== Drosophila melanogaster Syx4 (Syntaxin-4) ==

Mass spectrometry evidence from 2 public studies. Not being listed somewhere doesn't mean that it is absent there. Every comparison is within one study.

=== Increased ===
- P. entomophila infection (6 h) vs uninfected [dissected guts of adult male Drosophila melanogaster]: 1.8x (n=5)
- P. entomophila infection (16 h) vs uninfected [dissected guts of adult male Drosophila melanogaster]: 1.6x (n=5)
- P. entomophila infection (16 h) vs uninfected [dissected guts of adult female Drosophila melanogaster]: 2.8x (n=5)

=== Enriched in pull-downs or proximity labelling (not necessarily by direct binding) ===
- Cmb:GFP with GFP nanobody-TurboID vs flies without Cmb:GFP [streptavidin pull-downs from testes lysates of Drosophila expressing GFP nanobody-TurboID]: 2.1x (n=3)